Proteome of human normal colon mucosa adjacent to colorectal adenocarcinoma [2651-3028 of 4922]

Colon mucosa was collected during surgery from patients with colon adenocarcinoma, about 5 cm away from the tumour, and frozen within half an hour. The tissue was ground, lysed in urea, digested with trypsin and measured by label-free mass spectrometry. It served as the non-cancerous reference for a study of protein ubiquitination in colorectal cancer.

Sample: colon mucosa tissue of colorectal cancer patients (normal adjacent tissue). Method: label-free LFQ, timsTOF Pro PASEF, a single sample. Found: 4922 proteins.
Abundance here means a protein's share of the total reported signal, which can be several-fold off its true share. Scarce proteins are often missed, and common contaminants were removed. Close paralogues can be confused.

NOP2 (28S rRNA (cytosine(4447)-C(5))-methyltransferase): 28 ppm; SYNJ2BP (Synaptojanin-2-binding protein): 28 ppm; CD48 (CD48 antigen): 28 ppm; FAHD2A/FAHD2B (Oxaloacetate tautomerase FAHD2A, mitochondrial): 28 ppm; PLRG1 (Pleiotropic regulator 1): 28 ppm; PRKG1 (cGMP-dependent protein kinase 1): 28 ppm; DPP4 (Dipeptidyl peptidase 4): 28 ppm; TUBB3 (Tubulin beta-3 chain): 28 ppm; ATP5F1EP2/ATP5F1E (ATP synthase subunit epsilon-like protein, mitochondrial): 28 ppm; COPS7B (COP9 signalosome complex subunit 7b): 28 ppm; BID (BH3-interacting domain death agonist): 28 ppm; PRPF31 (U4/U6 small nuclear ribonucleoprotein Prp31): 28 ppm; PPIC (Peptidyl-prolyl cis-trans isomerase C): 28 ppm; TRIOBP (TRIO and F-actin-binding protein): 28 ppm; RMDN1 (Regulator of microtubule dynamics protein 1): 28 ppm; MARCHF5 (E3 ubiquitin-protein ligase MARCHF5): 28 ppm; SIN3A (Paired amphipathic helix protein Sin3a): 28 ppm; STX4 (Syntaxin-4): 28 ppm; SAA4 (Serum amyloid A-4 protein): 28 ppm; DDI2 (Protein DDI1 homolog 2): 28 ppm; HEATR5B (HEAT repeat-containing protein 5B): 28 ppm; ABCF3 (ATP-binding cassette sub-family F member 3): 28 ppm; PPP4R3A (Serine/threonine-protein phosphatase 4 regulatory subunit 3A): 28 ppm; ADAM9 (Disintegrin and metalloproteinase domain-containing protein 9): 28 ppm; VPS33B (Vacuolar protein sorting-associated protein 33B): 28 ppm; GCDH (Glutaryl-CoA dehydrogenase, mitochondrial): 28 ppm; SART1 (U4/U6.U5 tri-snRNP-associated protein 1): 28 ppm; RRP12 (RRP12-like protein): 28 ppm.
STX5 (Syntaxin-5): 28 ppm; CBX5 (Chromobox protein homolog 5): 28 ppm; MGMT (Methylated-DNA--protein-cysteine methyltransferase): 28 ppm; LANCL2 (LanC-like protein 2): 28 ppm; LEFTY1/LEFTY2 (Left-right determination factor 1): 28 ppm; PPP2R5A (Serine/threonine-protein phosphatase 2A 56 kDa regulatory subunit alpha isoform): 28 ppm; SNX27 (Sorting nexin-27): 28 ppm; TACC1 (Transforming acidic coiled-coil-containing protein 1): 28 ppm; SLC44A2 (Choline transporter-like protein 2): 28 ppm; PFN2 (Profilin-2): 28 ppm; TSPAN6 (Tetraspanin-6): 28 ppm; NDUFB11 (NADH dehydrogenase [ubiquinone] 1 beta subcomplex subunit 11, mitochondrial): 28 ppm; RNASE4 (Ribonuclease 4): 28 ppm; PFDN4 (Prefoldin subunit 4): 28 ppm; BIRC6 (Dual E2 ubiquitin-conjugating enzyme/E3 ubiquitin-protein ligase BIRC6): 28 ppm; WDR82 (WD repeat-containing protein 82): 28 ppm; MMAB (Corrinoid adenosyltransferase MMAB): 28 ppm; SMAP (Small acidic protein): 28 ppm; AGK (Acylglycerol kinase, mitochondrial): 28 ppm; RRM1 (Ribonucleoside-diphosphate reductase large subunit): 28 ppm; HSD17B8 ((3R)-3-hydroxyacyl-CoA dehydrogenase): 28 ppm; CDIPT (CDP-diacylglycerol--inositol 3-phosphatidyltransferase): 28 ppm; ST6GALNAC6 (Alpha-N-acetylgalactosaminide alpha-2,6-sialyltransferase 6): 28 ppm; MRPL19 (Large ribosomal subunit protein bL19m): 28 ppm; CLPTM1 (Putative lipid scramblase CLPTM1): 28 ppm; INPP5D (Phosphatidylinositol 3,4,5-trisphosphate 5-phosphatase 1): 28 ppm; FUS (RNA-binding protein FUS): 28 ppm; PXDN (Peroxidasin homolog): 28 ppm.
GOPC (Golgi-associated PDZ and coiled-coil motif-containing protein): 27 ppm; ITGB5 (Integrin beta-5): 27 ppm; ELP1 (Elongator complex protein 1): 27 ppm; CIB1 (Calcium and integrin-binding protein 1): 27 ppm; CA4 (Carbonic anhydrase 4): 27 ppm; BAG1 (BAG family molecular chaperone regulator 1): 27 ppm; MRPS35 (Small ribosomal subunit protein mS35): 27 ppm; PLEKHO2 (Pleckstrin homology domain-containing family O member 2): 27 ppm; UBE4A (Ubiquitin conjugation factor E4 A): 27 ppm; BCL10 (B-cell lymphoma/leukemia 10): 27 ppm; PPIF (Peptidyl-prolyl cis-trans isomerase F, mitochondrial): 27 ppm; RPL38 (Large ribosomal subunit protein eL38): 27 ppm; NRBP1 (Nuclear receptor-binding protein): 27 ppm; RCN2 (Reticulocalbin-2): 27 ppm; VPS25 (Vacuolar protein-sorting-associated protein 25): 27 ppm; UBTF (Nucleolar transcription factor 1): 27 ppm; RPL24 (Large ribosomal subunit protein eL24): 27 ppm; LRRC1 (Leucine-rich repeat-containing protein 1): 27 ppm; DAPK3 (Death-associated protein kinase 3): 27 ppm; TRA2B (Transformer-2 protein homolog beta): 27 ppm; UBE2O ((E3-independent) E2 ubiquitin-conjugating enzyme): 27 ppm; GGA1 (ADP-ribosylation factor-binding protein GGA1): 27 ppm; DGKA (Diacylglycerol kinase alpha): 27 ppm; ITGA7 (Integrin alpha-7): 27 ppm; FAS (Tumor necrosis factor receptor superfamily member 6): 27 ppm; SLC25A20 (Mitochondrial carnitine/acylcarnitine carrier protein): 27 ppm; SLC35A4 (SLC35A4 upstream open reading frame protein): 27 ppm; PCYT1A/PCYT1B (Choline-phosphate cytidylyltransferase A): 27 ppm.
CBR4 (3-oxoacyl-[acyl-carrier-protein] reductase): 27 ppm; NT5C3A (Cytosolic 5'-nucleotidase 3A): 27 ppm; CIAPIN1 (Anamorsin): 27 ppm; ELMOD2 (ELMO domain-containing protein 2): 27 ppm; SCAF4 (SR-related and CTD-associated factor 4): 27 ppm; NECAP2 (Adaptin ear-binding coat-associated protein 2): 27 ppm; GOSR1 (Golgi SNAP receptor complex member 1): 27 ppm; EMC2 (ER membrane protein complex subunit 2): 27 ppm; NQO1 (NAD(P)H dehydrogenase [quinone] 1): 27 ppm; OPTN (Optineurin): 27 ppm; STAM2 (Signal transducing adapter molecule 2): 27 ppm; NUBPL (Iron-sulfur cluster transfer protein NUBPL): 26 ppm; NAAA (N-acylethanolamine-hydrolyzing acid amidase): 26 ppm; COPS3 (COP9 signalosome complex subunit 3): 26 ppm; STXBP1 (Syntaxin-binding protein 1): 26 ppm; DHRS4/DHRS4L1 (Dehydrogenase/reductase SDR family member 4): 26 ppm; FGD4 (FYVE, RhoGEF and PH domain-containing protein 4): 26 ppm; TRAPPC8 (Trafficking protein particle complex subunit 8): 26 ppm; GIMAP4 (GTPase IMAP family member 4): 26 ppm; PRXL2B (Prostamide/prostaglandin F synthase): 26 ppm; PPIH (Peptidyl-prolyl cis-trans isomerase H): 26 ppm; EMC3 (ER membrane protein complex subunit 3): 26 ppm; CPD (Carboxypeptidase D): 26 ppm; SEC62 (Translocation protein SEC62): 26 ppm; MVD (Diphosphomevalonate decarboxylase): 26 ppm; MMS19 (MMS19 nucleotide excision repair protein homolog): 26 ppm; EIF2B1 (Translation initiation factor eIF2B subunit alpha): 26 ppm; PTPRF (Receptor-type tyrosine-protein phosphatase F): 26 ppm.
FOLR2/FOLR3 (Folate receptor beta): 26 ppm; SON (Protein SON): 26 ppm; TSFM (Elongation factor Ts, mitochondrial): 26 ppm; ERLEC1 (Endoplasmic reticulum lectin 1): 26 ppm; RIPK1 (Receptor-interacting serine/threonine-protein kinase 1): 26 ppm; NUP107 (Nuclear pore complex protein Nup107): 26 ppm; PAWR (PRKC apoptosis WT1 regulator protein): 26 ppm; ARHGEF7 (Rho guanine nucleotide exchange factor 7): 26 ppm; MICU2 (Calcium uptake protein 2, mitochondrial): 26 ppm; CNOT7 (CCR4-NOT transcription complex subunit 7): 26 ppm; RAI14 (Ankycorbin): 26 ppm; PPP3R1 (Calcineurin subunit B type 1): 26 ppm; PPP4C (Serine/threonine-protein phosphatase 4 catalytic subunit): 26 ppm; OGA (Protein O-GlcNAcase): 26 ppm; XPOT (Exportin-T): 26 ppm; THYN1 (Thymocyte nuclear protein 1): 26 ppm; PRPSAP1 (Phosphoribosyl pyrophosphate synthase-associated protein 1): 26 ppm; UBE2I (SUMO-conjugating enzyme UBC9): 26 ppm; TMLHE (Trimethyllysine dioxygenase, mitochondrial): 26 ppm; EVL (Ena/VASP-like protein): 26 ppm; MRPL43 (Large ribosomal subunit protein mL43): 26 ppm; HDDC2 (5'-deoxynucleotidase HDDC2): 26 ppm; ADIRF (Adipogenesis regulatory factor): 26 ppm; COPS7A (COP9 signalosome complex subunit 7a): 26 ppm; NUDCD1 (NudC domain-containing protein 1): 26 ppm; BLMH (Bleomycin hydrolase): 26 ppm; DFFA (DNA fragmentation factor subunit alpha): 26 ppm; HCCS (Holocytochrome c-type synthase): 26 ppm.
NMI (N-myc-interactor): 26 ppm; LIN7C/LIN7A (Protein lin-7 homolog C): 26 ppm; VTI1B (Vesicle transport through interaction with t-SNAREs homolog 1B): 26 ppm; RBP1 (Retinol-binding protein 1): 26 ppm; MTDH (Protein LYRIC): 26 ppm; VPS50 (Syndetin): 25 ppm; MRPL49 (Large ribosomal subunit protein mL49): 25 ppm; PDK3 ([Pyruvate dehydrogenase (acetyl-transferring)] kinase isozyme 3, mitochondrial): 25 ppm; SNAP29 (Synaptosomal-associated protein 29): 25 ppm; WDR5 (WD repeat-containing protein 5): 25 ppm; IFITM3/IFITM1/IFITM2 (Interferon-induced transmembrane protein 3): 25 ppm; PSIP1 (PC4 and SFRS1-interacting protein): 25 ppm; MAPK14 (Mitogen-activated protein kinase 14): 25 ppm; ANK1 (Ankyrin-1): 25 ppm; PSAT1 (Phosphoserine aminotransferase): 25 ppm; TRAF2 (TNF receptor-associated factor 2): 25 ppm; CAP2 (Adenylyl cyclase-associated protein 2): 25 ppm; IGLV7-46/IGLV7-43 (Immunoglobulin lambda variable 7-46): 25 ppm; PPP6C (Serine/threonine-protein phosphatase 6 catalytic subunit): 25 ppm; RAB23 (Ras-related protein Rab-23): 25 ppm; GPHN (Gephyrin): 25 ppm; SHC1 (SHC-transforming protein 1): 25 ppm; WDR44 (WD repeat-containing protein 44): 25 ppm; AKAP13 (A-kinase anchor protein 13): 25 ppm; MBNL1/MBNL2 (Muscleblind-like protein 1): 25 ppm; YBX3 (Y-box-binding protein 3): 25 ppm; FDFT1 (Squalene synthase): 25 ppm; B3GNT6 (Acetylgalactosaminyl-O-glycosyl-glycoprotein beta-1,3-N-acetylglucosaminyltransferase): 25 ppm.
CACNA2D1 (Voltage-dependent calcium channel subunit alpha-2/delta-1): 25 ppm; EPN1 (Epsin-1): 25 ppm; SYVN1 (E3 ubiquitin-protein ligase synoviolin): 25 ppm; ITIH3 (Inter-alpha-trypsin inhibitor heavy chain H3): 25 ppm; FGL2 (Fibroleukin): 25 ppm; ORMDL3 (ORM1-like protein 3): 25 ppm; ALDH4A1 (Delta-1-pyrroline-5-carboxylate dehydrogenase, mitochondrial): 25 ppm; PIN1 (Peptidyl-prolyl cis-trans isomerase NIMA-interacting 1): 25 ppm; OAS3 (2'-5'-oligoadenylate synthase 3): 25 ppm; CD109 (CD109 antigen): 25 ppm; PTK7 (Inactive tyrosine-protein kinase 7): 25 ppm; LSM4 (U6 snRNA-associated Sm-like protein LSm4): 25 ppm; DERL1 (Derlin-1): 25 ppm; NUDT16L1 (Tudor-interacting repair regulator protein): 25 ppm; HINT3 (Adenosine 5'-monophosphoramidase HINT3): 25 ppm; NT5C (5'(3')-deoxyribonucleotidase, cytosolic type): 24 ppm; VPS33A (Vacuolar protein sorting-associated protein 33A): 24 ppm; PPP1R21 (Protein phosphatase 1 regulatory subunit 21): 24 ppm; OXR1 (Oxidation resistance protein 1): 24 ppm; UQCRQ (Cytochrome b-c1 complex subunit 8): 24 ppm; SCAMP1 (Secretory carrier-associated membrane protein 1): 24 ppm; PURB (Transcriptional regulator protein Pur-beta): 24 ppm; SLC39A11 (Zinc transporter ZIP11): 24 ppm; BST2 (Bone marrow stromal antigen 2): 24 ppm; POLDIP2 (Polymerase delta-interacting protein 2): 24 ppm; SNX17 (Sorting nexin-17): 24 ppm; CHLSN (Protein cholesin): 24 ppm; FCHO2 (F-BAR domain only protein 2): 24 ppm.
MRPL22 (Large ribosomal subunit protein uL22m): 24 ppm; CAPN9 (Calpain-9): 24 ppm; SMS (Spermine synthase): 24 ppm; CSTF3 (Cleavage stimulation factor subunit 3): 24 ppm; DOCK6 (Dedicator of cytokinesis protein 6): 24 ppm; TEP1 (Telomerase protein component 1): 24 ppm; EXOC8 (Exocyst complex component 8): 24 ppm; DHX16 (Pre-mRNA-splicing factor ATP-dependent RNA helicase DHX16): 24 ppm; TUBGCP2 (Gamma-tubulin complex component 2): 24 ppm; RPL26/RPL26L1 (Large ribosomal subunit protein uL24): 24 ppm; GSTT1 (Glutathione S-transferase theta-1): 24 ppm; MRPS10 (Small ribosomal subunit protein uS10m): 24 ppm; PPID (Peptidyl-prolyl cis-trans isomerase D): 24 ppm; NEGR1 (Neuronal growth regulator 1): 24 ppm; NUP62 (Nuclear pore glycoprotein p62): 24 ppm; SF3B5 (Splicing factor 3B subunit 5): 24 ppm; UBQLN2 (Ubiquilin-2): 24 ppm; TJP3 (Tight junction protein ZO-3): 24 ppm; CYP2S1 (Cytochrome P450 2S1): 24 ppm; NBEAL2 (Neurobeachin-like protein 2): 24 ppm; PPL (Periplakin): 24 ppm; MAIP1 (m-AAA protease-interacting protein 1, mitochondrial): 23 ppm; SERPINF2 (Alpha-2-antiplasmin): 23 ppm; ADPGK (ADP-dependent glucokinase): 23 ppm; APOL2 (Apolipoprotein L2): 23 ppm; MRPS30 (Large ribosomal subunit protein mL65): 23 ppm; ARPIN (Arpin): 23 ppm; OGT (UDP-N-acetylglucosamine--peptide N-acetylglucosaminyltransferase 110 kDa subunit): 23 ppm.
GALT (Galactose-1-phosphate uridylyltransferase): 23 ppm; RRAGC/RRAGD (Ras-related GTP-binding protein C): 23 ppm; SETD3 (Actin-histidine N-methyltransferase): 23 ppm; CPSF2 (Cleavage and polyadenylation specificity factor subunit 2): 23 ppm; ABAT (4-aminobutyrate aminotransferase, mitochondrial): 23 ppm; PLIN4 (Perilipin-4): 23 ppm; NXF1 (Nuclear RNA export factor 1): 23 ppm; NELFB (Negative elongation factor B): 23 ppm; DCLK1 (Serine/threonine-protein kinase DCLK1): 23 ppm; QRICH1 (Transcriptional regulator QRICH1): 23 ppm; RP2 (Protein XRP2): 23 ppm; MRPL24 (Large ribosomal subunit protein uL24m): 23 ppm; PIP4K2A (Phosphatidylinositol 5-phosphate 4-kinase type-2 alpha): 23 ppm; RNF20 (E3 ubiquitin-protein ligase BRE1A): 23 ppm; COX6A1 (Cytochrome c oxidase subunit 6A1, mitochondrial): 23 ppm; CLPB (Mitochondrial disaggregase): 23 ppm; TRIP10 (Cdc42-interacting protein 4): 23 ppm; SF3B4 (Splicing factor 3B subunit 4): 23 ppm; SHPK (Sedoheptulokinase): 23 ppm; RMDN2 (Regulator of microtubule dynamics protein 2): 23 ppm; GALK2 (N-acetylgalactosamine kinase): 23 ppm; PRKAR2B (cAMP-dependent protein kinase type II-beta regulatory subunit): 23 ppm; BTF3L4 (Transcription factor BTF3 homolog 4): 23 ppm; RFC3 (Replication factor C subunit 3): 23 ppm; BRAF (Serine/threonine-protein kinase B-raf): 23 ppm; ATP6V1D (V-type proton ATPase subunit D): 23 ppm; TMEM87B (Transmembrane protein 87B): 23 ppm; ARHGAP18 (Rho GTPase-activating protein 18): 23 ppm.
UBE2Z (Ubiquitin-conjugating enzyme E2 Z): 23 ppm; COMTD1 (Catechol O-methyltransferase domain-containing protein 1): 23 ppm; CROCC (Rootletin): 23 ppm; MGLL (Monoglyceride lipase): 23 ppm; GSTZ1 (Maleylacetoacetate isomerase): 23 ppm; LIMS2 (LIM and senescent cell antigen-like-containing domain protein 2): 23 ppm; PTMA (Prothymosin alpha): 23 ppm; FBLIM1 (Filamin-binding LIM protein 1): 23 ppm; EPS8 (Epidermal growth factor receptor kinase substrate 8): 23 ppm; FNDC3B (Fibronectin type III domain-containing protein 3B): 23 ppm; DCTD (Deoxycytidylate deaminase): 23 ppm; PAPSS1 (Bifunctional 3'-phosphoadenosine 5'-phosphosulfate synthase 1): 23 ppm; COQ6 (Ubiquinone biosynthesis monooxygenase COQ6, mitochondrial): 23 ppm; WDR13 (WD repeat-containing protein 13): 23 ppm; PXN (Paxillin): 23 ppm; AGMAT (Guanidino acid hydrolase, mitochondrial): 23 ppm; SBF1 (Myotubularin-related protein 5): 23 ppm; PPP1R8 (Nuclear inhibitor of protein phosphatase 1): 23 ppm; MAGOH/MAGOHB (Protein mago nashi homolog): 23 ppm; UFD1 (Ubiquitin recognition factor in ER-associated degradation protein 1): 23 ppm; SQSTM1 (Sequestosome-1): 23 ppm; ZC3H15 (Zinc finger CCCH domain-containing protein 15): 23 ppm; LRRC40 (Leucine-rich repeat-containing protein 40): 23 ppm; TOR1B (Torsin-1B): 23 ppm; IGHV3-43D/IGHV3-9 (Immunoglobulin heavy variable 3-43D): 23 ppm; PPP1R12C (Protein phosphatase 1 regulatory subunit 12C): 23 ppm; NEXN (Nexilin): 23 ppm; MRPL3 (Large ribosomal subunit protein uL3m): 22 ppm.
PRKAB1 (5'-AMP-activated protein kinase subunit beta-1): 22 ppm; KIAA2013 (Uncharacterized protein KIAA2013): 22 ppm; LSM6 (U6 snRNA-associated Sm-like protein LSm6): 22 ppm; SORBS3 (Vinexin): 22 ppm; INTS3 (Integrator complex subunit 3): 22 ppm; CBR3 (Carbonyl reductase [NADPH] 3): 22 ppm; EXOSC2 (Exosome complex component RRP4): 22 ppm; EXOC1 (Exocyst complex component 1): 22 ppm; TMED3 (Transmembrane emp24 domain-containing protein 3): 22 ppm; ARHGEF12 (Rho guanine nucleotide exchange factor 12): 22 ppm; TRRAP (Transformation/transcription domain-associated protein): 22 ppm; KBTBD11 (Kelch repeat and BTB domain-containing protein 11): 22 ppm; BRCC3 (Lys-63-specific deubiquitinase BRCC36): 22 ppm; WDFY4 (WD repeat- and FYVE domain-containing protein 4): 22 ppm; STXBP5 (Syntaxin-binding protein 5): 22 ppm; ADPRS (ADP-ribosylhydrolase ARH3): 22 ppm; MRPS18B (Small ribosomal subunit protein mS40): 22 ppm; ANKRD13A (Ankyrin repeat domain-containing protein 13A): 22 ppm; TMEM70 (Transmembrane protein 70, mitochondrial): 22 ppm; GATD1 (Glutamine amidotransferase-like class 1 domain-containing protein 1): 22 ppm; FUT6 (4-galactosyl-N-acetylglucosaminide 3-alpha-L-fucosyltransferase FUT6): 22 ppm; NUDT9 (ADP-ribose pyrophosphatase, mitochondrial): 22 ppm; PAIP1 (Polyadenylate-binding protein-interacting protein 1): 22 ppm; TBCE (Tubulin-specific chaperone E): 22 ppm; RELCH (RAB11-binding protein RELCH): 22 ppm; ACSF3 (Malonate--CoA ligase ACSF3, mitochondrial): 22 ppm; DRG2 (Developmentally-regulated GTP-binding protein 2): 22 ppm; TRAPPC9 (Trafficking protein particle complex subunit 9): 22 ppm.
PIGT (GPI-anchor transamidase component PIGT): 22 ppm; XAB2 (Pre-mRNA-splicing factor SYF1): 22 ppm; LAMP2 (Lysosome-associated membrane glycoprotein 2): 22 ppm; NELFCD (Negative elongation factor C/D): 22 ppm; PLEKHA6 (Pleckstrin homology domain-containing family A member 6): 22 ppm; DHX30 (ATP-dependent RNA helicase DHX30): 22 ppm; CHERP (Calcium homeostasis endoplasmic reticulum protein): 22 ppm; PUS1 (Pseudouridylate synthase 1 homolog): 22 ppm; MRPL53 (Large ribosomal subunit protein mL53): 22 ppm; ANO10 (Anoctamin-10): 22 ppm; EIF2B4 (Translation initiation factor eIF2B subunit delta): 22 ppm; ARMC10 (Armadillo repeat-containing protein 10): 22 ppm; INPP1 (Inositol polyphosphate 1-phosphatase): 22 ppm; YTHDF1/YTHDF3 (YTH domain-containing family protein 1): 22 ppm; TTC1 (Tetratricopeptide repeat protein 1): 22 ppm; AP1S1 (AP-1 complex subunit sigma-1A): 22 ppm; TGOLN2 (Trans-Golgi network integral membrane protein 2): 22 ppm; BAIAP2L1 (BAR/IMD domain-containing adapter protein 2-like 1): 22 ppm; SUPT6H (Transcription elongation factor SPT6): 22 ppm; NUDT2 (Bis(5'-nucleosyl)-tetraphosphatase [asymmetrical]): 21 ppm; BCL2L13 (Bcl-2-like protein 13): 21 ppm; SPARC (SPARC): 21 ppm; PPIL1 (Peptidyl-prolyl cis-trans isomerase-like 1): 21 ppm; LAMA3 (Laminin subunit alpha-3): 21 ppm; OSGEP (tRNA N6-adenosine threonylcarbamoyltransferase): 21 ppm; ABHD12 (Lysophosphatidylserine lipase ABHD12): 21 ppm; GATM (Glycine amidinotransferase, mitochondrial): 21 ppm; AAK1 (AP2-associated protein kinase 1): 21 ppm.
POLR1C (DNA-directed RNA polymerases I and III subunit RPAC1): 21 ppm; KCP (Kielin/chordin-like protein): 21 ppm; PLOD1 (Procollagen-lysine,2-oxoglutarate 5-dioxygenase 1): 21 ppm; EIF2B2 (Translation initiation factor eIF2B subunit beta): 21 ppm; NXPE1 (NXPE family member 1): 21 ppm; FYCO1 (FYVE and coiled-coil domain-containing protein 1): 21 ppm; ARHGEF2 (Rho guanine nucleotide exchange factor 2): 21 ppm; TMEM30B (Cell cycle control protein 50B): 21 ppm; SYNE1 (Nesprin-1): 21 ppm; PEX11B (Peroxisomal membrane protein 11B): 21 ppm; SIRT5 (NAD-dependent protein deacylase sirtuin-5, mitochondrial): 21 ppm; MRPL4 (Large ribosomal subunit protein uL4m): 21 ppm; ARAF (Serine/threonine-protein kinase A-Raf): 21 ppm; DLG3 (Disks large homolog 3): 21 ppm; PHPT1 (14 kDa phosphohistidine phosphatase): 21 ppm; DNAJC10 (DnaJ homolog subfamily C member 10): 21 ppm; IGLV6-57 (Immunoglobulin lambda variable 6-57): 21 ppm; PLSCR1 (Phospholipid scramblase 1): 21 ppm; SGSH (N-sulphoglucosamine sulphohydrolase): 21 ppm; CHMP6 (Charged multivesicular body protein 6): 21 ppm; LAMTOR2 (Ragulator complex protein LAMTOR2): 21 ppm; COG8 (Conserved oligomeric Golgi complex subunit 8): 21 ppm; AGO1 (Protein argonaute-1): 21 ppm; CASP10 (Caspase-10): 21 ppm; TBK1 (Serine/threonine-protein kinase TBK1): 21 ppm; AIDA (Axin interactor, dorsalization-associated protein): 21 ppm; TMEM263 (Transmembrane protein 263): 21 ppm; TMCC3 (Transmembrane and coiled-coil domain protein 3): 21 ppm.
SFXN4 (Sideroflexin-4): 21 ppm; FXR1 (RNA-binding protein FXR1): 21 ppm; PSMF1 (Proteasome inhibitor PI31 subunit): 21 ppm; EIPR1 (EARP and GARP complex-interacting protein 1): 21 ppm; NAA25 (N-alpha-acetyltransferase 25, NatB auxiliary subunit): 21 ppm; PDE4DIP (Myomegalin): 21 ppm; BASP1 (Brain acid soluble protein 1): 21 ppm; SGPL1 (Sphingosine-1-phosphate lyase 1): 21 ppm; C8G (Complement component C8 gamma chain): 21 ppm; DPP9 (Dipeptidyl peptidase 9): 21 ppm; TRAPPC4 (Trafficking protein particle complex subunit 4): 21 ppm; RNF214 (RING finger protein 214): 21 ppm; EMILIN2 (EMILIN-2): 21 ppm; HDAC2 (Histone deacetylase 2): 21 ppm.